Aedes aegypti 5565854, serine--tRNA ligase [Q17BB4]

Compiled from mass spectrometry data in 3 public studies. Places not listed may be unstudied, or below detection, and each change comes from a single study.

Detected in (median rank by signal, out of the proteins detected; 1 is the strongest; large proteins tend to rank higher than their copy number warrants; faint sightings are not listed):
- midgut | #460 of 2900 (1 study)
- Aag-2 cells (Aedes aegypti with Chikungunya virus) | #350 of 1300 (1 study)
- embryo (Aedes aegypti with Wolbachia pipientis) | #370 of 1000 (1 study)
- Aag-2 cells | #520 of 1400 (1 study)
- testis (Aedes aegypti with Wolbachia pipientis) | #970 of 2400 (1 study)